# SCUBE2 (Signal peptide, CUB and EGF-like domain-containing protein 2), Homo sapiens

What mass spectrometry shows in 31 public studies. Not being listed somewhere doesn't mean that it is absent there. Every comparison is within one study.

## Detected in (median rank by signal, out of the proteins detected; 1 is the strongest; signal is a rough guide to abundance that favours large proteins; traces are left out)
amniotic fluid: rank 170 of 1800 (1 study)
sweat: rank 240 of 920 (2 studies, 230 to 250)
urine: rank 470 of 1700 (6 studies, 290 to 1200)
cerebrospinal fluid: rank 650 of 1200 (6 studies, 120 to 810)
bronchoalveolar lavage fluid: rank 1400 of 2000 (1 study)
midbrain organoids: rank 2500 of 6300 (1 study)
colon organoids: rank 3300 of 6800 (1 study)
MCF7 cells: rank 4500 of 7300 (2 studies, 4300 to 4800)
T47D cells: rank 4500 of 6900 (1 study)
MCF7 and T47D cells: rank 4900 of 7400 (1 study)

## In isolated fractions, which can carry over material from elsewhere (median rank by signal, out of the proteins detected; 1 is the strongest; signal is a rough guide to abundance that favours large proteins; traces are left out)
amniotic fluid, depleted of abundant proteins (Homo sapiens with Human cytomegalovirus): rank 290 of 960 (1 study)

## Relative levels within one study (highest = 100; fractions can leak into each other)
T47D cells 100, MCF7 cells 94, MDA-MB-157 cells 24, HCC1419 cells 20, down to BT-20 cells 12

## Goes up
induced hepatocytes vs iPSCs, both control, in induced hepatocytes differentiated from human iPSCs in culture vs human induced pluripotent stem cells: quantified only in iHep control (n=5)
day 17 of differentiation vs day 0 iPSCs, in human Ff-I01 iPSCs differentiated into hepatocyte-like cells in 2D culture: 28x (n=2)
day 21 of differentiation vs day 0 iPSCs, in human Ff-I01 iPSCs differentiated into hepatocyte-like cells in 2D culture: 28x (n=3)
recipients 4 weeks after transplantation vs donors before transplantation, in urine of people in living kidney transplantation: 2.3x (n=23)
recipients 1 year after transplantation vs donors before transplantation, in urine of people in living kidney transplantation: 4.6x (n=4)

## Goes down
term vs second trimester gestation, in extracellular vesicles isolated from human amniotic fluid: 2.3x (n=6)
subarachnoid hemorrhage vs control, in cerebrospinal fluid from human patients: 1.8x (n=4)
day 2 vs day 0 of neuronal differentiation, in H9 human embryonic stem cells differentiating into induced neurons by NGN2 induction: 1.4x (n=2)
day 4 vs day 0 of neuronal differentiation, in H9 human embryonic stem cells differentiating into induced neurons by NGN2 induction: 1.8x (n=2)
day 6 vs day 0 of neuronal differentiation, in H9 human embryonic stem cells differentiating into induced neurons by NGN2 induction: 1.6x (n=2)
day 8 vs day 0 of neuronal differentiation, in H9 human embryonic stem cells differentiating into induced neurons by NGN2 induction: 1.6x (n=2); this study has 2 more such comparisons
iPSC 201B7 vs parental dermal fibroblasts, in human induced pluripotent stem cells 201B7 vs human dermal fibroblasts HDF1388 in culture: 3.2x (n=3)
day 7 of differentiation vs day 0 iPSCs, in human Ff-I01 iPSCs differentiated into hepatocyte-like cells in 2D culture: 2.1x (n=3)
large cell carcinoma vs adenocarcinoma, in early-stage non-small cell lung cancer tumours: 1.7x (n=22)

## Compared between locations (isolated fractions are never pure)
extracellular vesicles vs input CSF, in Homo sapiens cerebrospinal fluid: 2.7x lower (n=2, technical repeats)